## bipA – Large ribosomal subunit assembly factor BipA, Bacillus subtilis [O07631]

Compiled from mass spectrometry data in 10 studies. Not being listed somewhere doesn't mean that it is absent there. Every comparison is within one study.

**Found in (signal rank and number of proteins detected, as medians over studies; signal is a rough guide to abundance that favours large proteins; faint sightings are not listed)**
* pellicle biofilm  no. 150 of 2500 (1 study)
* cultured cells  no. 140 of 1700 (6 studies, 88 to 250)
* spores and germinating cells  no. 280 of 1500 (1 study)
* spores  no. 300 of 1300 (1 study)

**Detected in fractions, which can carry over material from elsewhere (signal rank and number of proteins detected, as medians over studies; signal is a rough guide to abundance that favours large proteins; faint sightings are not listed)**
* cultured cells, soluble fraction  no. 35 of 1700 (1 study)
* cultured cells, culture medium  no. 170 of 1300 (1 study)

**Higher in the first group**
* Bacillus subtilis 168 cells grown in LB | ymcA deletion vs wild type, late exponential phase | 2.1-fold (n=4)
* Bacillus subtilis 168 cells grown in LB | ymcA deletion vs (p)ppGpp0 parent, late exponential phase | 2-fold (n=4)

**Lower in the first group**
* Bacillus subtilis cultures grown in LB medium at 37 °C | 15 min at 54 °C vs before heat shock, wild type | 1.7-fold (n=3)
* Bacillus subtilis cultures grown in LB medium at 37 °C | 30 min at 54 °C vs before heat shock, wild type | 2.4-fold (n=3)
* Bacillus subtilis cultures grown in LB medium at 37 °C | 60 min at 54 °C vs before heat shock, wild type | 3.8-fold (n=3)
* Bacillus subtilis cultures grown in LB medium at 37 °C | 15 min at 54 °C vs before heat shock, ymcA deletion | 1.8-fold (n=3); this study has 2 more such comparisons
* Bacillus subtilis 168 cells grown in LB | transition phase vs late exponential phase, wild type | 1.8-fold (n=4)
* pellicle biofilm of Bacillus subtilis NCIB 3610 | 32 h vs 8 h of biofilm growth | 1.7-fold (n=3)